**Eif3h (Eukaryotic translation initiation factor 3 subunit H), Mus musculus (entries 1 to 219 of 438)**

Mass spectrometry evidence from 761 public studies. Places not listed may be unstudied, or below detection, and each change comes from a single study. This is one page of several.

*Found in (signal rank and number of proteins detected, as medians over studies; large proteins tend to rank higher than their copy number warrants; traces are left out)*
hepatoma cells: no. 290 of 8600 (1 study)
iKras PDAC cells: no. 290 of 5100 (1 study)
BMA3.1A7 cells: no. 330 of 5500 (1 study)
Paneth cells (Mus musculus with Salmonella enterica): no. 310 of 4600 (1 study)
Paneth cells: no. 340 of 4600 (1 study)
somites: no. 440 of 7500 (1 study)
blood progenitor cells: no. 480 of 8300 (1 study)
anterior presomitic mesoderm: no. 460 of 7500 (1 study)
posterior presomitic mesoderm: no. 460 of 7400 (1 study)
B16-F10 cells: no. 470 of 7400 (1 study)
small cell lung cancer cells: no. 420 of 5700 (1 study)
MEF cells: no. 420 of 5100 (1 study)
NSC-34 cells: no. 470 of 6300 (1 study)
IMG microglial cells: no. 530 of 7700 (2 studies, 400 to 650)
J774A.1 cells: no. 460 of 5900 (1 study)
head: no. 460 of 5800 (1 study)
reticulocytes: no. 270 of 2000 (1 study)
spinal cord stem cell cultures: no. 430 of 4900 (1 study)
retinal progenitor cells: no. 440 of 4700 (1 study)
kidney medullary cells: no. 410 of 4200 (1 study)
Ba/F3 cells: no. 460 of 4900 (3 studies, 390 to 550)
lens fiber cells: no. 320 of 2300 (1 study)
embryonic cerebral cortex: no. 530 of 6200 (2 studies, 450 to 610)
CD8+ T cells: no. 550 of 6500 (15 studies, middle half 470 to 740)
tenocytes: no. 540 of 6200 (1 study)
round spermatids: no. 540 of 6100 (2 studies, 190 to 890)
lens: no. 380 of 3100 (2 studies, 340 to 420)
mini-oocytes: no. 540 of 6000 (1 study)
immortalized bone marrow-derived macrophages: no. 470 of 4400 (5 studies, 240 to 1100)
CGR8 cells: no. 550 of 6000 (1 study)
spermatogonia: no. 550 of 5900 (2 studies, 410 to 690)
osteoclasts: no. 420 of 3400 (1 study)
KPK cells: no. 440 of 3700 (1 study)
pancreas: no. 510 of 4800 (4 studies, 290 to 680)
embryonic stem cells: no. 520 of 4900 (26 studies, middle half 450 to 700)
N9 microglia: no. 590 of 6300 (1 study)
lung tumor-derived cells: no. 320 of 1800 (1 study)
mast cells: no. 610 of 6600 (1 study)
Th2 cells: no. 640 of 7200 (2 studies, 260 to 1000)
activated B cells: no. 660 of 7800 (2 studies, 590 to 740)
cytotoxic T cells: no. 630 of 6600 (5 studies, 450 to 770)
activated splenocytes: no. 550 of 5000 (1 study)
MH22a cells: no. 620 of 6300 (1 study)
gastruloids: no. 570 of 5000 (1 study)
pluripotent stem cells: no. 670 of 7000 (1 study)
hippocampal CA pyramidal cell layer: no. 500 of 3800 (1 study)
B16 cells: no. 610 of 5600 (1 study)
T-cell blasts: no. 540 of 4100 (1 study)
ovary: no. 690 of 6900 (2 studies, 270 to 1100)
forebrain excitatory neurons: no. 570 of 4700 (1 study)
spinal cord macrophages: no. 770 of 8400 (1 study)
CLU177 cells: no. 540 of 4100 (1 study)
γδT17 cells: no. 670 of 6100 (1 study)
spermatocytes: no. 720 of 7000 (1 study)
BV-2 cells: no. 670 of 6000 (5 studies, 450 to 700)
lung adenocarcinoma cells: no. 650 of 5500 (1 study)
fetal liver HSPCs: no. 540 of 3800 (1 study)
neural stem cells: no. 520 of 3600 (4 studies, 440 to 1000)
pericytes: no. 620 of 5000 (1 study)
KP-1 cells: no. 530 of 3600 (1 study)
mIMCD-3 cells: no. 630 of 5100 (2 studies, 610 to 650)
fibroblasts: no. 710 of 6400 (2 studies, 700 to 720)
glomeruli: no. 890 of 9700 (1 study)
muscle satellite cells: no. 470 of 2700 (1 study)
C2C12 cells: no. 710 of 6100 (2 studies, 680 to 740)
leukemia stem cells: no. 710 of 6100 (2 studies, 620 to 800)
NIH-3T3 cells: no. 600 of 4300 (9 studies, middle half 560 to 880)
LM3 cells: no. 700 of 5800 (1 study)
small intestine: no. 710 of 6000 (2 studies, 350 to 1100)
adipose tissue: no. 750 of 6500 (1 study)
lacrimal gland: no. 360 of 1500 (1 study)
natural killer cells: no. 640 of 4600 (2 studies, 620 to 670)
neocortex: no. 680 of 5100 (1 study)
lymph node T cells: no. 800 of 7000 (1 study)
preCFU-E bone marrow progenitors: no. 640 of 4400 (1 study)
nucleus pulposus: no. 630 of 4300 (1 study)
MutuDC cells: no. 770 of 6400 (1 study)
spinal cord neural stem cells: no. 710 of 5400 (1 study)
embryonic fibroblasts: no. 690 of 4800 (26 studies, middle half 500 to 860)
RAW264.7 cells: no. 700 of 4900 (5 studies, 380 to 880)
MIN6 cells: no. 750 of 5600 (2 studies, 360 to 1100)
AML12 cells: no. 640 of 4100 (3 studies, 500 to 740)
diaphragm: no. 790 of 6100 (1 study)
thymus: no. 890 of 7800 (3 studies, 500 to 1500)
submandibular gland: no. 630 of 3900 (1 study)
calvarial osteoblasts: no. 700 of 4800 (1 study)
cultured microglia: no. 850 of 7000 (1 study)
bone marrow-derived macrophages: no. 670 of 4300 (12 studies, middle half 630 to 910)
pancreatic beta cells: no. 540 of 2700 (2 studies, 230 to 840)
CT26 cells: no. 470 of 2100 (1 study)
neuroblastoma tumor: no. 930 of 8200 (2 studies, 740 to 1100)
MPC3 cells: no. 520 of 2500 (1 study)
cortical astrocytes: no. 840 of 6500 (1 study)
naive CD8+ T cells: no. 720 of 4700 (2 studies, 680 to 760)
muscle stem cells: no. 800 of 5900 (2 studies, 540 to 1100)
Pfa1 embryonic fibroblasts: no. 460 of 1900 (1 study)
dorsal root ganglion: no. 930 of 7900 (3 studies, 630 to 1000)
pancreatic epithelial cells: no. 770 of 5400 (1 study)
primary myoblasts: no. 750 of 5000 (2 studies, 740 to 770)
Hoxb8 progenitor cells: no. 730 of 4800 (1 study)
podocytes: no. 790 of 5500 (2 studies, 490 to 1100)
CD4+ T cells: no. 830 of 6100 (9 studies, middle half 750 to 900)
AML cells: no. 810 of 5600 (1 study)
Neuro-2a cells: no. 790 of 5200 (4 studies, 660 to 800)
pancreatic cancer cells: no. 920 of 7100 (1 study)
immortalized macrophages: no. 640 of 3400 (2 studies, 590 to 690)
dentate gyrus granule cell layer: no. 670 of 3700 (1 study)
paw skin: no. 920 of 6900 (2 studies, 710 to 1100)
RIL-175 cells: no. 480 of 1900 (1 study)
pre-B cells: no. 610 of 3000 (2 studies, 590 to 620)
skin fibroblasts: no. 810 of 5400 (1 study)
Th17 cells: no. 750 of 4600 (2 studies)
bone marrow monocytes: no. 710 of 4100 (1 study)
lung fibroblasts: no. 940 of 7100 (1 study)
embryo head: no. 960 of 7400 (1 study)
blastocyst: no. 720 of 4200 (5 studies, 620 to 820)
Hoxb8-FL cells: no. 580 of 2600 (1 study)
bone marrow inflammatory monocytes: no. 920 of 6700 (1 study)
ML-1 cells: no. 950 of 7000 (1 study)
gastric epithelial cells: no. 760 of 4400 (1 study)
gonadal white adipocytes: no. 1000 of 7600 (1 study)
femur: no. 930 of 6200 (1 study)
cortical neurons (Mus musculus with West Nile virus): no. 820 of 4800 (1 study)
pelvis: no. 920 of 6100 (1 study)
neural progenitor cells: no. 580 of 2400 (3 studies, 450 to 600)
cardiac endothelial cells: no. 550 of 2100 (1 study)
bone marrow pro/pre-B cells: no. 780 of 4200 (1 study)
peritoneal exudate cells: no. 830 of 4700 (1 study)
colon (Mus musculus with Citrobacter rodentium): no. 830 of 4700 (1 study)
monocytic MDSCs: no. 520 of 1900 (1 study)
Pfa1 cells: no. 770 of 4100 (1 study)
LLC cells: no. 890 of 5500 (1 study)
intestinal organoids: no. 820 of 4600 (3 studies, 540 to 1100)
induced regulatory T cells: no. 750 of 3800 (1 study)
preMegE bone marrow progenitors: no. 800 of 4200 (1 study)
peritoneal mast cells: no. 860 of 4700 (1 study)
macrophages: no. 940 of 5500 (2 studies, 780 to 1100)
spleen T cells: no. 740 of 3300 (1 study)
hematopoietic progenitor cells: no. 1100 of 6600 (1 study)
bone marrow-derived macrophages (Mus musculus with Mycobacterium avium): no. 610 of 2100 (1 study)
bEnd.3 cells: no. 960 of 5300 (2 studies, 940 to 980)
bone marrow neutrophils: no. 840 of 4000 (3 studies, 510 to 1200)
cancer-associated fibroblasts: no. 980 of 5500 (1 study)
intestine: no. 1200 of 7600 (3 studies, 900 to 2600)
Hoxb8-derived macrophages: no. 950 of 5100 (2 studies, 760 to 1100)
GT1-7 cells: no. 810 of 3700 (1 study)
heart left ventricle: no. 910 of 4600 (4 studies, 860 to 1100)
spleen: no. 1100 of 6300 (12 studies, middle half 770 to 1400)
calvaria: no. 910 of 4600 (1 study)
large intestine: no. 1200 of 7300 (1 study)
bone marrow-derived dendritic cells (Mus musculus with Murine coronavirus): no. 680 of 2600 (1 study)
forearm bone: no. 1100 of 6400 (1 study)
E0771 cells: no. 1100 of 6000 (1 study)
epididymal white adipose tissue: no. 950 of 4800 (5 studies, 770 to 1100)
spleen B cells: no. 1100 of 5900 (2 studies, 970 to 1100)
embryo: no. 1000 of 5400 (2 studies, 540 to 1500)
lymph node fibroblastic reticular cells: no. 720 of 2800 (1 study)
Y1 cells: no. 820 of 3400 (1 study)
primary neurons: no. 1400 of 9200 (1 study)
forebrain: no. 1200 of 7600 (1 study)
thoracic aorta: no. 950 of 4400 (2 studies, 560 to 1400)
colon epithelium (Mus musculus with Citrobacter rodentium): no. 1200 of 6300 (1 study)
oocytes and preimplantation embryos: no. 760 of 2600 (1 study)
full-grown oocytes: no. 910 of 3800 (2 studies, 600 to 1200)
activated T cells: no. 710 of 2300 (1 study)
hematopoietic stem cells: no. 590 of 1500 (3 studies, 460 to 1000)
tail tendon: no. 720 of 2300 (1 study)
alveolar macrophages: no. 960 of 4000 (1 study)
reprogrammed hepatocytes: no. 940 of 3800 (1 study)
peripheral nerve: no. 830 of 2900 (1 study)
back skin: no. 920 of 3600 (1 study)
NCU10K cells: no. 930 of 3600 (1 study)
stomach: no. 1400 of 7700 (3 studies, 1200 to 1700)
granulosa cells: no. 880 of 3200 (1 study)
bone marrow: no. 1000 of 4400 (4 studies, 690 to 1100)
Hepa 1-6 cells: no. 1200 of 6100 (2 studies, 960 to 1500)
cortical neurons: no. 1100 of 5200 (8 studies, middle half 900 to 1500)
intestinal epithelial cells: no. 1300 of 7300 (1 study)
C2C12 myotubes: no. 980 of 3800 (3 studies, 960 to 1400)
cardiac outflow tract: no. 1300 of 6200 (1 study)
pancreatic islets: no. 1200 of 5900 (5 studies, 770 to 1400)
ileum: no. 1300 of 6100 (1 study)
peritoneal macrophages: no. 1300 of 6800 (1 study)
RAW264.7 cells (Mus musculus with Streptococcus suis): no. 860 of 2800 (1 study)
quadriceps muscle: no. 910 of 3100 (3 studies, 500 to 1100)
oocytes: no. 980 of 3600 (5 studies, 860 to 2100)
kidney glomerulus: no. 1500 of 8800 (1 study)
morula: no. 810 of 2400 (4 studies, 670 to 1100)
gonadal adipose tissue: no. 1300 of 6400 (1 study)
lineage-negative bone marrow cells: no. 1100 of 4000 (1 study)
lung neutrophils: no. 1100 of 4000 (2 studies, 650 to 1500)
testis: no. 1300 of 5500 (8 studies, middle half 1100 to 1600)
sublingual gland: no. 1000 of 3900 (1 study)
hippocampal neurons: no. 1400 of 7300 (2 studies, 1100 to 1800)
LSK hematopoietic stem and progenitor cells: no. 670 of 1500 (1 study)
bone marrow-derived dendritic cells: no. 920 of 2900 (2 studies, 780 to 1100)
B cells: no. 1300 of 6000 (3 studies, 760 to 1700)
cortico-hippocampal neurons: no. 1100 of 3800 (1 study)
EpH4 cells: no. 750 of 1800 (1 study)
left ventricle: no. 1200 of 4800 (5 studies, 1100 to 1800)
inhibitory forebrain neurons: no. 1100 of 3800 (1 study)
cortical cultures: no. 1200 of 4200 (1 study)
preosteoclasts: no. 1300 of 5600 (1 study)
blood basophils: no. 1100 of 3700 (1 study)
subcutaneous white adipose tissue: no. 1400 of 6100 (3 studies, 910 to 2700)
jejunum: no. 1200 of 4500 (4 studies, 680 to 3000)
abscess interface (Mus musculus with Staphylococcus aureus): no. 840 of 2200 (1 study)
forepaw: no. 1100 of 3500 (1 study)
right ventricle: no. 1300 of 4900 (3 studies, 1200 to 1800)
lung tumor: no. 1300 of 5000 (2 studies, 770 to 1800)
left atrium: no. 1300 of 5300 (2 studies)
skeletal muscle fibers: no. 750 of 1700 (2 studies, 590 to 900)
right atrium: no. 1400 of 5500 (2 studies, 1300 to 1400)
mammary tumor cells: no. 980 of 2800 (2 studies, 520 to 1400)
liver-recruited macrophages: no. 1300 of 4600 (1 study)
liver: no. 1300 of 4800 (88 studies, middle half 1000 to 1500)
marginal zone B cells: no. 1300 of 4900 (1 study)
kidney: no. 1300 of 5200 (24 studies, middle half 1200 to 1600)
splenic marginal zone B cells: no. 1300 of 4900 (1 study)